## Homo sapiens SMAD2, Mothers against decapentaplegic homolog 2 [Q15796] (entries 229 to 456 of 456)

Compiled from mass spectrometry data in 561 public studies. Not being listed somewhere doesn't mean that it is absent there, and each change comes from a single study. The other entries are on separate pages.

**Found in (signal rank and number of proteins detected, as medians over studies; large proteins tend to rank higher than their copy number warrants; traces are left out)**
- A549-ACE2 cells (Homo sapiens with Severe acute respiratory syndrome coronavirus 2): #3300 of 5700 (3 studies, 1400 to 4200)
- lung tumor: #3500 of 6600 (3 studies, 3200 to 4600)
- MDA-MB-231 cells: #3400 of 6200 (12 studies, middle half 2300 to 4200)
- MIA PaCa-2 cells: #3500 of 6500 (4 studies, 2500 to 4200)
- AML cells: #3300 of 5800 (4 studies, 2800 to 3600)
- KG-1 cells: #3400 of 6000 (1 study)
- HaCaT cells (Homo sapiens with Human alphaherpesvirus 1): #3300 of 5800 (1 study)
- HEL92.1.7 cells: #3300 of 5800 (1 study)
- leukemic stem/progenitor cells: #3900 of 7800 (1 study)
- keratinocytes: #2800 of 4000 (1 study)
- iPS cells: #3700 of 7100 (2 studies, 3000 to 4500)
- HCT116 cells: #3600 of 6700 (15 studies, middle half 2600 to 4500)
- heart left ventricle: #3600 of 6800 (2 studies, 2800 to 4500)
- mammary epithelial and breast cancer cell lines: #2900 of 4300 (1 study)
- DKFZ-BT40 cells: #3300 of 5600 (1 study)
- MCF10A cells: #3700 of 6800 (6 studies, 1400 to 4300)
- telencephalic organoids: #3400 of 5900 (1 study)
- mobilized peripheral blood CD34+ cells: #4100 of 8300 (1 study)
- U2OS cells: #3700 of 7000 (6 studies, 1200 to 5000)
- SUM159PT cells: #3400 of 5600 (3 studies, 2000 to 3500)
- HUVEC: #4200 of 8900 (2 studies, 4200 to 4300)
- intestinal organoid monolayers (Homo sapiens with microbial community): #3600 of 6300 (1 study)
- RPE-1 cells: #3100 of 4600 (1 study)
- induced neurons: #4000 of 7600 (3 studies, 3300 to 5600)
- hESC-derived organoids: #3900 of 7200 (1 study)
- THP-1 macrophages: #3300 of 5200 (2 studies, 3200 to 3400)
- HBEC3-KT cells: #3100 of 4600 (1 study)
- ME-1 cells: #3500 of 5800 (1 study)
- NCI-H292 cells: #3600 of 6000 (1 study)
- iPSC-derived midbrain dopaminergic neurons: #3800 of 6800 (2 studies, 3400 to 4200)
- kidney cortex: #3600 of 6200 (1 study)
- BT40 cells: #3200 of 4600 (1 study)
- Flp-In T-REx 293 cells: #4300 of 8300 (1 study)
- SET-2 cells: #3600 of 5900 (1 study)
- urinary bladder: #3200 of 4600 (1 study)
- valve interstitial cells: #4100 of 7600 (1 study)
- GSC456 glioblastoma stem cells: #3900 of 7000 (1 study)
- myocardium: #3600 of 6000 (1 study)
- KYSE-270 cells: #4300 of 8300 (1 study)
- KG-1a cells: #3700 of 6000 (1 study)
- CD4+ CAR-T cells: #3400 of 5100 (1 study)
- MM6 cells: #3700 of 5900 (1 study)
- bladder cancer cell lines: #3300 of 4900 (1 study)
- NT2-D1 cells: #3400 of 4800 (1 study)
- cardiac endothelial cells: #4400 of 8400 (1 study)
- LPS141 cells: #3900 of 6600 (1 study)
- double-positive cells: #3700 of 5800 (1 study)
- liver endothelial cells: #4500 of 8400 (1 study)
- PLB-985 cells: #3700 of 5900 (1 study)
- BJ-5ta cells: #3900 of 6400 (1 study)
- HFFF-TERT fibroblasts (Homo sapiens with Human betaherpesvirus 5): #4300 of 7800 (1 study)
- SNU-C5 cells: #4400 of 8000 (1 study)
- NB1 cells: #4500 of 8300 (2 studies, 4300 to 4600)
- OCI-AML5 cells: #3800 of 5900 (1 study)
- VCaP cells: #3900 of 6300 (2 studies, 2900 to 4800)
- HL-60 cells: #3700 of 5700 (3 studies, 1700 to 3700)
- brain endothelial cells: #4500 of 8500 (1 study)
- blood outgrowth endothelial cells: #4500 of 8300 (1 study)
- kidney tubulointerstitium: #4100 of 6800 (1 study)
- SNU-C5 cells (Homo sapiens with Escherichia coli): #4700 of 9100 (1 study)
- NB4 cells: #3800 of 6000 (1 study)
- OVCAR-8 cells: #3900 of 6000 (1 study)
- Ewing sarcoma xenograft tumors (Homo sapiens with Mus musculus): #3700 of 5600 (1 study)
- SW620 cells: #4300 of 7300 (2 studies, 4100 to 4400)
- aortic endothelial cells: #4600 of 8600 (1 study)
- MelJuSo cells: #4100 of 6700 (1 study)
- prostate cancer organoids: #4200 of 7100 (1 study)
- ML-2 cells: #3800 of 5800 (1 study)
- iPSC-derived macrophages: #4000 of 6400 (2 studies, 2600 to 5500)
- JHOC-5 cells: #4200 of 6900 (2 studies, 3600 to 4800)
- OCI-AML2 cells: #3900 of 6100 (1 study)
- SK-N-BE(2) cells (Homo sapiens with Human alphaherpesvirus 3): #3800 of 5600 (1 study)
- Mono-Mac-6 cells: #3900 of 6000 (1 study)
- liver: #3900 of 6100 (5 studies, 2600 to 4700)
- RS4;11 cells: #3900 of 5800 (1 study)
- OCI-AML3 cells: #4000 of 6000 (1 study)
- soleus muscle: #3900 of 5800 (1 study)
- A-498 cells: #4400 of 7400 (1 study)
- SW480 cells: #4400 of 7400 (6 studies, 3600 to 5100)
- Kasumi-1 cells: #3900 of 5900 (1 study)
- WM239A cells: #4300 of 7200 (1 study)
- DKFZ-BT66 cells: #3900 of 5700 (1 study)
- HFFF2 cells: #4200 of 6700 (1 study)
- neurons: #3900 of 5800 (1 study)
- PEO1 cells: #4100 of 6300 (1 study)
- Calu-3 cells (Homo sapiens with Severe acute respiratory syndrome coronavirus 2): #4500 of 7400 (3 studies, 4100 to 4900)
- K029A cells: #4200 of 6600 (1 study)
- SKM-1 cells: #4000 of 6000 (1 study)
- kidney endothelial cells: #4800 of 8500 (1 study)
- SD-1 cells: #3900 of 5700 (1 study)
- lung endothelial cells: #4800 of 8500 (1 study)
- head and neck squamous cell carcinoma tumor: #5000 of 9200 (1 study)
- placenta barrier model: #4400 of 7000 (1 study)
- transplanted colon organoids: #4300 of 6700 (1 study)
- lung: #5200 of 9800 (2 studies, 4400 to 6000)
- cultured cancer cells: #4900 of 8300 (1 study)
- OV81.2 cells: #4500 of 7200 (1 study)
- A549 cells (Homo sapiens with Influenza A virus): #4900 of 8600 (3 studies, 2000 to 5400)
- tumor: #4200 of 6200 (1 study)
- OECM-1 cells: #4400 of 6700 (1 study)
- Ewing sarcoma cells: #4600 of 7300 (1 study)
- mammary xenograft tumor (Homo sapiens with Mus musculus): #4900 of 8300 (1 study)
- lentoid bodies: #5000 of 8700 (1 study)
- OCI-Ly1 cells: #4800 of 7900 (1 study)
- midbrain organoids: #4300 of 6300 (1 study)
- HMy2.C1R cells: #4800 of 7700 (1 study)
- iPSC-derived neuronal cells: #4700 of 7600 (1 study)
- kidney tubular epithelial cells: #5200 of 9200 (1 study)
- KM12C cells: #4500 of 6800 (1 study)
- endothelial colony forming cells: #5000 of 8300 (1 study)
- breast: #4700 of 7300 (1 study)
- hTERT RPE-1 cells: #4600 of 7100 (3 studies, 2100 to 5400)
- pancreatic neuroendocrine neoplasm: #4600 of 7000 (1 study)
- HFFF2 cells (Homo sapiens with Human betaherpesvirus 5): #4500 of 6800 (1 study)
- NCI-H1568 cells: #4700 of 7200 (1 study)
- GP2d cells: #4500 of 6700 (1 study)
- iPSC-derived endothelial cells: #4500 of 6700 (1 study)
- enteroids: #4400 of 6300 (1 study)
- JJN-3 cells: #5100 of 8400 (1 study)
- KM12SM cells: #4600 of 6700 (1 study)
- prefrontal cortex: #5200 of 8500 (1 study)
- 1BR3-hTERT cells: #4800 of 7400 (1 study)
- articular chondrocytes: #4800 of 7200 (1 study)
- NCI-H929 cells: #5200 of 8500 (1 study)
- BE(2)-C cells: #4900 of 7400 (1 study)
- MDA-MB-468 cells: #4700 of 6700 (3 studies, 3800 to 5900)
- OV231 cells: #4800 of 7200 (1 study)
- LS1034 cells: #5100 of 7900 (1 study)
- HT-1080 cells: #5200 of 8200 (3 studies, 2200 to 5500)
- U-87 MG cells: #5000 of 7400 (1 study)
- 1321N1 cells: #6000 of 11000 (1 study)
- 293T cells (Homo sapiens with Severe acute respiratory syndrome coronavirus 2): #5100 of 7600 (1 study)
- 293T cells: #5100 of 7600 (1 study)
- MCF7 and T47D cells: #5100 of 7400 (1 study)
- LM2 cells: #5100 of 7400 (1 study)
- cholangiocytes: #5200 of 7500 (1 study)
- iPSC-derived dopaminergic neurons: #5900 of 8800 (1 study)

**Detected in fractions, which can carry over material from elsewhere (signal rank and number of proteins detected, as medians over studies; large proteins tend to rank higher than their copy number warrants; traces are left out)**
- IMR-90 cells, insoluble fraction: #930 of 7300 (1 study)
- HEK293F cells, nucleus: #1200 of 5100 (1 study)
- HEK293F cells, cytoplasm: #1300 of 5700 (1 study)
- Jurkat cells, extracellular vesicles: #1200 of 4600 (1 study)

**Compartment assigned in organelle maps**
- cytoplasm: liver
- endoplasmic reticulum (UniProt gives cytoplasm and nucleus): iNeurons

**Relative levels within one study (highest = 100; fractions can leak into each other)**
- haematopoietic and lymphoid cancer cell lines 100, pleura cancer cell lines 80, thyroid cancer cells 79, autonomic ganglia cancer cell lines 69, down to upper aerodigestive tract cancer cell lines 36
- HCC1187 cells 100, LCC2 cells 54, SK-BR-3 cells 51, HCC70 cells 51, down to HCC1937 cells 24
- HCC38 cells 100, SUM149PT cells 91, CAL-51 cells 74, HCC1143 cells 61, down to HCC1419 cells 32
- MM1 cells 100, KG-1 cells 73, HEL92.1.7 cells 73, ME-1 cells 67, down to EOL-1 cells 31
- NALM-16 cells 100, TMD5 cells 93, COG-LL-394h cells 86, MHH-CALL-2 cells 83, down to 697 cells 38
- COR-L24 cells 100, SU.86.86 cells 85, TT cells 72, KYSE-270 cells 47
- Jurkat cells 100, SK-N-AS cells 78, HEK293T cells 37, CAL-33 cells 35
- RPE1 cells 100, U2OS cells 73, HCT116 cells 71, HEK293T cells 52
- HLE cells 100, SNU-387 cells 86, PH5CH hepatocytes 75, HLF cells 73, down to HepG2 cells 26
- NCI-H2030 cells 100, BLM cells 84, NCI-H1975 cells 83, Jurkat cells 79, down to LPS141 cells 41
- GAMG cells 100, A549 cells 67, K562 cells 53, U2OS cells 46, down to HepG2 cells 16
- HLE cells 100, PH5CH-LTm cells 90, SNU-387 cells 85, PH5CM-LTb1 cells 79, down to HepG2 cells 26

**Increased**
- 22Rv1 prostate cancer cells vs benign RWPE-1 cells, both in MEM — human 22Rv1 prostate cancer cells vs human RWPE-1 benign prostate epithelial cells — 1.8x (n=3)
- dBET6-resistant vs parental — human A1847 ovarian cancer cells — 3x (n=4)
- thalidomide-degrader-resistant vs parental — human A1847 ovarian cancer cells — 2.5x (n=4)
- doxycycline-induced EWSR1-FLI1 knockdown vs untreated — human A673 Ewing sarcoma cells with doxycycline-inducible EWSR1-FLI1 shRNA — 2.2x (n=3)
- triple-negative breast tumor vs matched adjacent non-tumor tissue — surgically resected breast tissue from patients with triple-negative breast cancer — 1.6x (n=9)
- SARS-CoV-2 infection (24 h) vs mock — human Calu-3 cells — 1.5x (n=3)
- doxycycline-induced EWSR1-ERG knockdown vs untreated — human CHLA-25 Ewing sarcoma cells with doxycycline-inducible EWSR1-ERG shRNA — 1.6x (n=3)
- embryoid body differentiation vs undifferentiated stem cells — embryoid bodies differentiated from human H9 embryonic stem cells vs human H9 embryonic stem cells — 1.3x (n=3)
- embryoid body differentiation vs undifferentiated stem cells — embryoid bodies differentiated from human HS980 embryonic stem cells vs human HS980 embryonic stem cells — 1.5x (n=3)
- doxycycline-induced EWSR1-FLI1 knockdown vs untreated — human EW-1 Ewing sarcoma cells with doxycycline-inducible EWSR1-FLI1 shRNA — 2.1x (n=3)
- doxycycline-induced EWSR1-ERG knockdown vs untreated — human EW-3 Ewing sarcoma cells with doxycycline-inducible EWSR1-ERG shRNA — 2.1x (n=3)
- doxycycline-induced EWSR1-FLI1 knockdown vs untreated — human EW-7 Ewing sarcoma cells with doxycycline-inducible EWSR1-FLI1 shRNA — 1.6x (n=3)
- BRG1 knockout after 8 months vs early time point — human HCT116 colorectal cancer cells — 1.5x (n=2)
- day 8 vs day 0 of neuronal differentiation — H9 human embryonic stem cells differentiating into induced neurons by NGN2 induction — 1.4x (n=2)
- ATG12 knockout vs wild type — day-12 induced neurons derived from human H9 embryonic stem cells — 1.3x (n=3)
- day 4 of differentiation vs day 0 iPSCs — human Ff-I01 iPSCs differentiated into hepatocyte-like cells in 2D culture — 1.9x (n=2)
- hepatocellular carcinoma tumor vs adjacent non-tumor tissue — liver tissue from patients with hepatocellular carcinoma — 2.8x (n=124)
- MALAT1 knockdown vs negative control — human LM3 hepatocellular carcinoma cells — 1.7x (n=3)
- large cell neuroendocrine carcinoma vs adenocarcinoma — early-stage non-small cell lung cancer tumours — 1.3x (n=10)
- palbociclib (7 days) vs DMSO, serum-free medium for the last 24 h — human MDA-MB-231 breast cancer cells — 1.3x (n=3)
- PC3 prostate cancer cells vs benign RWPE-1 cells, both in MEM — human PC3 prostate cancer cells vs human RWPE-1 benign prostate epithelial cells — 1.8x (n=3)
- doxycycline-induced EWSR1-FLI1 knockdown vs untreated — human RD-ES Ewing sarcoma cells with doxycycline-inducible EWSR1-FLI1 shRNA — 2.9x (n=3)

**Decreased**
- gemcitabine (20 nM, 24 h) vs untreated — human A375 melanoma cells — 1.5x (n=3)
- dexamethasone (1 µM, 48 h) vs untreated — human A549 lung adenocarcinoma cells — 1.9x (n=4)
- EBV infection (2 days) vs uninfected — primary B cells isolated from human peripheral blood and cultured — 1.3x (n=3)
- WEHI-092 (10 µM, 6 h) vs DMSO — human DLD-1 colorectal cancer cells — 5.2x (n=5)
- WEHI-092 (6 h) vs DMSO — human DLD-1 colorectal adenocarcinoma cells — 5.2x (n=5)
- HCMV infection (72 h) vs mock, in wild-type cells — human HFF-1 foreskin fibroblasts — 1.6x (n=4)
- narciclasine (24 h) vs DMSO — human HMC3 microglial cells — 1.7x (n=3)
- Torin2 (24 h) vs DMSO — human HMC3 microglial cells — 3.2x (n=3)
- replicative senescent vs proliferative — NP-40-soluble fraction of human IMR90 lung fibroblasts — 3.2x (n=4)
- induced hepatocytes vs iPSCs, both control — induced hepatocytes differentiated from human iPSCs in culture vs human induced pluripotent stem cells — 1.8x (n=5)
- IFNγ plus LPS (48 h) vs untreated — macrophages differentiated from human induced pluripotent stem cells — 2.4x (n=3)
- day 13 of differentiation vs day 0 iPSCs — human Ff-I01 iPSCs differentiated into hepatocyte-like cells in 2D culture — 1.4x (n=3)
- day 17 of differentiation vs day 0 iPSCs — human Ff-I01 iPSCs differentiated into hepatocyte-like cells in 2D culture — 2.7x (n=2)
- day 21 of differentiation vs day 0 iPSCs — human Ff-I01 iPSCs differentiated into hepatocyte-like cells in 2D culture — 1.6x (n=3)
- differentiation day 3 (72 h) vs proliferating myoblasts (day -1) — immortalized human KM155C25 skeletal muscle satellite cells — 1.4x (n=3)
- differentiation day 4 (96 h) vs proliferating myoblasts (day -1) — immortalized human KM155C25 skeletal muscle satellite cells — 1.5x (n=3)
- 5 uM brequinar (24 h) vs DMSO — human PaTu-8902 pancreatic cancer cells — 1.3x (n=3)
- 500 nM brequinar (7 days) vs DMSO — human PaTu-8902 pancreatic cancer cells — 1.5x (n=3)
- 5 uM brequinar (7 days) vs DMSO — human PaTu-8902 pancreatic cancer cells — 1.4x (n=3)
- signet ring carcinoma cells vs non-cancerous epithelial cells — laser-microdissected cells from formalin-fixed prostate tissue of a patient with signet ring cell carcinoma — 2.3x (n=3)
- KSFM vs MEM culture medium in RWPE-1 cells — human RWPE-1 benign prostate epithelial cells — 1.6x (n=3)
- PMA-differentiated M0 macrophages vs undifferentiated THP-1 monocytes — PMA-differentiated human THP-1 macrophages vs human THP-1 cells — 2.1x (n=3)
- DON vs untreated — human U1 promonocytic cells latently infected with HIV-1 — 1.4x (n=3)
- DON plus prostratin vs untreated — human U1 promonocytic cells latently infected with HIV-1 — 1.5x (n=3)
- temozolomide for 6 days vs untreated — human U251 glioblastoma cells under continuous temozolomide treatment — 1.9x (n=5)
- H2O2 (60 min) vs untreated — chromatin fraction of human U2OS cells — 1.5x (n=4)
- DON plus prostratin vs untreated — human U937 promonocytic cells — 1.3x (n=3)

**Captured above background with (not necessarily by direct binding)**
- RNA1.2 sense probe vs antisense probe — lncRNA RAP-MS pull-downs from human foreskin fibroblasts lytically infected with HCMV Toledo — quantified only in RNA1.2 sense (n=2)
- RNA4.9 sense probe vs antisense probe — lncRNA RAP-MS pull-downs from human foreskin fibroblasts lytically infected with HCMV Toledo — quantified only in RNA4.9 sense (n=2)
- IQGAP3 promoter region 1 DNA pull-down vs control pull-down — biotinylated DNA pull-downs from nuclear extracts of human glioblastoma stem cells — 6.4x (n=2)
- AKAP2 pull-down vs empty vector pull-down — Strep-Tactin pull-downs from human HEK293T cells — quantified only in AKAP2 bait (n=3)
- anti-DCAF1 pull-down vs IgG pull-down, VPR08 (150)-treated cells — immunoprecipitates from human JJN3 myeloma cells — quantified only in DCAF1 VPR08 150 (n=3)
- MYB ChIP vs IgG ChIP, both DMSO-treated — ChIP pull-downs of crosslinked chromatin from human Jurkat cells — 2.1x (n=4)

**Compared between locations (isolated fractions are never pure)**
- nucleus vs cytosol, resting cells — Homo sapiens CD4+ T cells — 5.8x lower (n=3)
- membrane/organelle fraction vs cytosol, resting cells — Homo sapiens CD4+ T cells — 2.8x lower (n=3)
- cortical plate vs ventricular zone — microdissected layers of human developing neocortex — 4x lower (n=4, technical repeats)
- hepatic stellate cells vs hepatocytes — Homo sapiens — 3.9x higher (n=3)
- HepG2 cells vs PH5CH hepatocytes — Homo sapiens — 2.8x lower (n=3)
- liver sinusoidal endothelial cells vs hepatocytes — Homo sapiens — 5.6x higher (n=3)
- nucleus vs cytosol — human neural stem cells — 1.6x lower (n=4)
- hSYN1::dTomato+ neurons vs SOX2::EGFP+ progenitors at day 90 — Homo sapiens — 1.8x lower (n=3)

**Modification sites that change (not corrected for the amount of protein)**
- S21 phosphorylation (Q15796): 30 min anti-IgM stimulation vs unstimulated, both with DMSO solvent — human BL-2 Burkitt lymphoma cells — 1.5x higher (n=2)
- S458 phosphorylation (Q15796): 10% serum (10 min) vs untreated — human ML-1 cells — 28x higher (n=4)
- T8 phosphorylation (Q15796): 30 min anti-IgM stimulation vs unstimulated, both with DMSO solvent — human BL-2 Burkitt lymphoma cells — 1.5x lower (n=2)
- T8 phosphorylation (Q15796): 10% serum (10 min) vs untreated — human cardiac myocytes (HCM) in culture — 1.7x lower (n=4)
- T8 phosphorylation (Q15796): 10% serum (10 min) vs untreated — human DLD-1 cells — 1.6x lower (n=4)
- T8 phosphorylation (Q15796): Salmonella infection (30 min) vs uninfected — human HCT116 cells — 2.4x lower (n=3)
- T8 phosphorylation (Q15796): Salmonella infection (2 h) vs uninfected — human HCT116 cells — 2.1x lower (n=3)
- T8 phosphorylation (Q15796): 10% serum (10 min) vs untreated — human ML-1 cells — 1.8x lower (n=4)
- T8 phosphorylation (Q15796): additional 10% serum (10 min) vs untreated — human SU-DHL-4 cells — 1.6x lower (n=4)
- Y128 phosphotyrosine (Q15796): BTK L528W vs wild-type BTK, both DMSO-treated — human TMD8 lymphoma cells expressing BTK — 1.4x lower (n=2)